Title: Gallus gallus MRPL23 Uncharacterized protein

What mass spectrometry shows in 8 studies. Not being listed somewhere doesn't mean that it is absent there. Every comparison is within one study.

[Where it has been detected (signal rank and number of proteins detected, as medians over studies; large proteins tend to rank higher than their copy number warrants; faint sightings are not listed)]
- chondrogenic micromass culture  rank 1200 of 5900 (1 study)
- liver  rank 1300 of 5300 (1 study)
- DT40 cells  rank 1900 of 5100 (2 studies, 1800 to 2000)
- midbrain  rank 2400 of 5800 (1 study)
- brain  rank 2800 of 6300 (1 study)
- bursa of Fabricius (Gallus gallus with Reticuloendotheliosis virus)  rank 3800 of 5600 (1 study)

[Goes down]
- chondrogenic micromass cultures from chicken embryonic limb bud chondroprogenitor cells | day 15 vs day 1 of chondrogenic culture | 1.5-fold (n=3)

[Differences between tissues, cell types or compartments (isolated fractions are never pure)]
- Gallus gallus embryo cells | migrasomes (trypsin) vs cell body | 1.9-fold higher (n=2)